## Fibrous sheath interacting protein 2 (FSIP2) in Bos taurus

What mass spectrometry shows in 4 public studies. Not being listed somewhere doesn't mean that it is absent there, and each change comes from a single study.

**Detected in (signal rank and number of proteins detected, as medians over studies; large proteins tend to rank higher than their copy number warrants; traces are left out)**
  sperm; #370 of 1700 (3 studies, 190 to 450)
  yogurt (microbial community with Bos taurus); #330 of 580 (1 study)
  cottage cheese (microbial community with Bos taurus); #480 of 700 (1 study)